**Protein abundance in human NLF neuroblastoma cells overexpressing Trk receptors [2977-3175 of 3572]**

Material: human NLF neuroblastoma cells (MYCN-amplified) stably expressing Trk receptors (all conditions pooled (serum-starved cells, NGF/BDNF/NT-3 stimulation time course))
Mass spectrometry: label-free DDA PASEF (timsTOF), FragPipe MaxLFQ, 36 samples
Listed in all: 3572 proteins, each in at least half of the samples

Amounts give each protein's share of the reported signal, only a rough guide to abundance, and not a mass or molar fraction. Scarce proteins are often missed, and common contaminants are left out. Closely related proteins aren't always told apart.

gene	description	abundance (ppm)
DNAAF10	Dynein axonemal assembly factor 10	66
ATRIP	ATR-interacting protein	66
BPTF	Nucleosome-remodeling factor subunit BPTF	66
KRAS	GTPase KRas	66
WASHC5	WASH complex subunit 5	66
ATAT1	Alpha-tubulin N-acetyltransferase 1	66
GAB2	GRB2-associated-binding protein 2	66
UTP4	U3 small nucleolar RNA-associated protein 4 homolog	66
ARFGAP2	ADP-ribosylation factor GTPase-activating protein 2	66
ARHGEF2	Rho guanine nucleotide exchange factor 2	66
MACROD1	ADP-ribose glycohydrolase MACROD1	66
PLBD2	Putative phospholipase B-like 2	66
PPM1E	Protein phosphatase 1E	66
DDRGK1	DDRGK domain-containing protein 1	66
EHMT2	Histone-lysine N-methyltransferase EHMT2	66
GAGE2B	G antigen 2B/2C	66
STAG1	Cohesin subunit SA-1	66
NPTN	Neuroplastin	66
FTO	Alpha-ketoglutarate-dependent dioxygenase FTO	66
APIP	Methylthioribulose-1-phosphate dehydratase	66
TADA1	Transcriptional adapter 1	66
ARRB2	Beta-arrestin-2	66
COG5	Conserved oligomeric Golgi complex subunit 5	66
DNAJC13	DnaJ homolog subfamily C member 13	66
ATG5	Autophagy protein 5	65
MPDU1	Mannose-P-dolichol utilization defect 1 protein	65
POLA1	DNA polymerase alpha catalytic subunit	65
DPCD	Protein DPCD	65
FTSJ1	tRNA (cytidine(32)/guanosine(34)-2'-O)-methyltransferase	65
LAGE3	EKC/KEOPS complex subunit LAGE3	65
PHC1	Polyhomeotic-like protein 1	65
PAK4	Serine/threonine-protein kinase PAK 4	65
SLC25A4	ADP/ATP translocase 1	65
GPN3	GPN-loop GTPase 3	65
TBC1D5	TBC1 domain family member 5	65
GTPBP1	GTP-binding protein 1	64
RBM27	RNA-binding protein 27	64
BIRC6	Dual E2 ubiquitin-conjugating enzyme/E3 ubiquitin-protein ligase BIRC6	64
TMEM209	Transmembrane protein 209	64
PAK1IP1	p21-activated protein kinase-interacting protein 1	64
SFXN3	Sideroflexin-3	64
WDR55	WD repeat-containing protein 55	64
NSUN5	28S rRNA (cytosine-C(5))-methyltransferase	64
SCRIB	Protein scribble homolog	64
RNF214	RING finger protein 214	64
MBLAC2	Acyl-coenzyme A thioesterase MBLAC2	64
WIZ	Protein Wiz	64
CEP97	Centrosomal protein of 97 kDa	64
RHOT2	Mitochondrial Rho GTPase 2	64
ACAA1	3-ketoacyl-CoA thiolase, peroxisomal	64
BTAF1	TATA-binding protein-associated factor 172	64
LGMN	Legumain	64
PIK3R4	Phosphoinositide 3-kinase regulatory subunit 4	64
FIS1	Mitochondrial fission 1 protein	63
SAFB2	Scaffold attachment factor B2	63
MED4	Mediator of RNA polymerase II transcription subunit 4	63
UBFD1	Ubiquitin domain-containing protein UBFD1	63
CDC42EP4	Cdc42 effector protein 4	63
USP4	Ubiquitin carboxyl-terminal hydrolase 4	63
GABARAP	Gamma-aminobutyric acid receptor-associated protein	63
VPS13C	Intermembrane lipid transfer protein VPS13C	63
NFKBIB	NF-kappa-B inhibitor beta	63
PITRM1	Presequence protease, mitochondrial	63
POLR2D	DNA-directed RNA polymerase II subunit RPB4	63
COQ5	2-methoxy-6-polyprenyl-1,4-benzoquinol methylase, mitochondrial	63
DHCR24	Delta(24)-sterol reductase	63
GPRIN1	G protein-regulated inducer of neurite outgrowth 1	63
VPS33A	Vacuolar protein sorting-associated protein 33A	63
ELP1	Elongator complex protein 1	62
LTV1	Protein LTV1 homolog	62
CSNK1A1	Casein kinase I isoform alpha	62
NLE1	Notchless protein homolog 1	62
EXOC7	Exocyst complex component 7	62
RPL26L1	Ribosomal protein uL24-like	62
CLK3	Dual specificity protein kinase CLK3	62
CRACD	Capping protein-inhibiting regulator of actin dynamics	62
TAX1BP1	Tax1-binding protein 1	62
KDSR	3-ketodihydrosphingosine reductase	62
SLC10A4	Sodium/bile acid cotransporter 4	62
EIF1B	Eukaryotic translation initiation factor 1b	62
GCDH	Glutaryl-CoA dehydrogenase, mitochondrial	62
NDUFS4	NADH dehydrogenase [ubiquinone] iron-sulfur protein 4, mitochondrial	62
INTS13	Integrator complex subunit 13	62
CCDC88C	Protein Daple	62
KIF2C	Kinesin-like protein KIF2C	62
MRPS2	Small ribosomal subunit protein uS2m	62
RXRB	Retinoic acid receptor RXR-beta	62
ZNF609	Zinc finger protein 609	62
MYLK	Myosin light chain kinase, smooth muscle	62
TUBGCP3	Gamma-tubulin complex component 3	62
CLVS2	Clavesin-2	62
ARID3A	AT-rich interactive domain-containing protein 3A	61
MORF4L2	Mortality factor 4-like protein 2	61
UQCRFS1	Cytochrome b-c1 complex subunit Rieske, mitochondrial	61
RTCA	RNA 3'-terminal phosphate cyclase	61
MRPS28	Small ribosomal subunit protein bS1m	61
PTBP3	Polypyrimidine tract-binding protein 3	61
NELFE	Negative elongation factor E	61
NRBP1	Nuclear receptor-binding protein	61
NT5C3A	Cytosolic 5'-nucleotidase 3A	61
CWC27	Spliceosome-associated protein CWC27 homolog	61
SPNS1	Protein spinster homolog 1	61
MED16	Mediator of RNA polymerase II transcription subunit 16	61
BRD2	Bromodomain-containing protein 2	61
NSMCE2	E3 SUMO-protein ligase NSE2	61
ZNF316	Zinc finger protein 316	61
CAMSAP2	Calmodulin-regulated spectrin-associated protein 2	61
ZNF787	Zinc finger protein 787	60
FNBP4	Formin-binding protein 4	60
NUP42	Nucleoporin NUP42	60
SASS6	Spindle assembly abnormal protein 6 homolog	60
SDHAF3	Succinate dehydrogenase assembly factor 3, mitochondrial	60
TELO2	Telomere length regulation protein TEL2 homolog	60
PDXP	Chronophin	60
ECT2	Protein ECT2	60
MPG	DNA-3-methyladenine glycosylase	60
FAM114A1	Protein NOXP20	60
GBP2	Guanylate-binding protein 2	60
ENPP1	Ectonucleotide pyrophosphatase/phosphodiesterase family member 1	60
POM121C	Nuclear envelope pore membrane protein POM 121C	60
GGA2	ADP-ribosylation factor-binding protein GGA2	60
SCOC	Short coiled-coil protein	60
CBL	E3 ubiquitin-protein ligase CBL	60
PARG	Poly(ADP-ribose) glycohydrolase	60
TASOR	Protein TASOR	60
MAP4K4	Mitogen-activated protein kinase kinase kinase kinase 4	60
LRRC41	Leucine-rich repeat-containing protein 41	60
CLTB	Clathrin light chain B	60
CDCA5	Sororin	60
MIPEP	Mitochondrial intermediate peptidase	59
UBL7	Ubiquitin-like protein 7	59
TRMT2A	tRNA (uracil-5-)-methyltransferase homolog A	59
PPP1R13B	Apoptosis-stimulating of p53 protein 1	59
INTS7	Integrator complex subunit 7	59
ABRAXAS2	BRISC complex subunit Abraxas 2	59
CENPA	Histone H3-like centromeric protein A	59
CFAP298	Cilia- and flagella-associated protein 298	59
MCC	Colorectal mutant cancer protein	59
ZNF687	Zinc finger protein 687	59
PRIM1	DNA primase small subunit	59
STK26	Serine/threonine-protein kinase 26	59
FHL2	Four and a half LIM domains protein 2	59
CHTF18	Chromosome transmission fidelity protein 18 homolog	59
POLR3E	DNA-directed RNA polymerase III subunit RPC5	59
RBM6	RNA-binding protein 6	59
EIF1AD	Probable RNA-binding protein EIF1AD	58
LEMD3	Inner nuclear membrane protein Man1	58
NKAP	NF-kappa-B-activating protein	58
PBXIP1	Pre-B-cell leukemia transcription factor-interacting protein 1	58
GOPC	Golgi-associated PDZ and coiled-coil motif-containing protein	58
CRYZL1	Quinone oxidoreductase-like protein 1	58
JUNB	Transcription factor JunB	58
TBC1D4	TBC1 domain family member 4	58
NDUFB7	NADH dehydrogenase [ubiquinone] 1 beta subcomplex subunit 7	58
TOE1	Target of EGR1 protein 1	58
EEF1E1	Eukaryotic translation elongation factor 1 epsilon-1	58
FAM136A	Protein FAM136A	58
VPS11	Vacuolar protein sorting-associated protein 11 homolog	58
AGL	Glycogen debranching enzyme	58
PIK3C2A	Phosphatidylinositol 4-phosphate 3-kinase C2 domain-containing subunit alpha	58
PTPRG	Receptor-type tyrosine-protein phosphatase gamma	58
UPF3B	Regulator of nonsense transcripts 3B	58
FEM1B	Protein fem-1 homolog B	58
WDR75	WD repeat-containing protein 75	58
PELO	Protein pelota homolog	58
COL11A1	Collagen alpha-1(XI) chain	58
ARMT1	Damage-control phosphatase ARMT1	58
RSRC1	Serine/Arginine-related protein 53	58
ZMYM2	Zinc finger MYM-type protein 2	57
RCOR2	REST corepressor 2	57
CHAF1A	Chromatin assembly factor 1 subunit A	57
SRFBP1	Serum response factor-binding protein 1	57
SRBD1	S1 RNA-binding domain-containing protein 1	57
PARL	Presenilin-associated rhomboid-like protein, mitochondrial	57
CEP131	Centrosomal protein of 131 kDa	57
MRPL21	Large ribosomal subunit protein bL21m	57
EXOSC8	Exosome complex component RRP43	57
GINS1	DNA replication complex GINS protein PSF1	57
SAMD4B	Protein Smaug homolog 2	57
SWAP70	Switch-associated protein 70	57
RLIG1	RNA ligase 1	57
GATA2	Endothelial transcription factor GATA-2	57
DHX57	Putative ATP-dependent RNA helicase DHX57	56
SSU72	RNA polymerase II subunit A C-terminal domain phosphatase SSU72	56
ARMH3	Armadillo-like helical domain-containing protein 3	56
ENO3	Beta-enolase	56
MEMO1	Protein MEMO1	56
AAMDC	Mth938 domain-containing protein	56
DNAJC5	DnaJ homolog subfamily C member 5	56
GLRX	Glutaredoxin-1	56
KYAT1	Kynurenine--oxoglutarate transaminase 1	56
ZNF280C	Zinc finger protein 280C	56
ITPR1	Inositol 1,4,5-trisphosphate-gated calcium channel ITPR1	56
APPL2	DCC-interacting protein 13-beta	56
WNK1	Serine/threonine-protein kinase WNK1	56
ARIH2	E3 ubiquitin-protein ligase ARIH2	56
PBX2	Pre-B-cell leukemia transcription factor 2	56
CEP85	Centrosomal protein of 85 kDa	56
PEX16	Peroxisomal membrane protein PEX16	56